## Os03g0216600 Probable glucan 1,3-alpha-glucosidase in Oryza sativa

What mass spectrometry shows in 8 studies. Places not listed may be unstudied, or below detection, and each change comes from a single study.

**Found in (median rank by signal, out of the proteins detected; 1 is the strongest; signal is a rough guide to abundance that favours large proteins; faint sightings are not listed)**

leaf — rank 1000 of 6200 (5 studies, 550 to 2200)
leaf (Oryza sativa with Magnaporthe oryzae) — rank 680 of 2300 (1 study)
anther — rank 580 of 1700 (1 study)
shoot (Oryza sativa with Rhizoctonia solani) — rank 960 of 4300 (1 study)
shoot — rank 990 of 4300 (1 study)
seed — rank 1300 of 6000 (1 study)
seedling — rank 2000 of 4200 (1 study)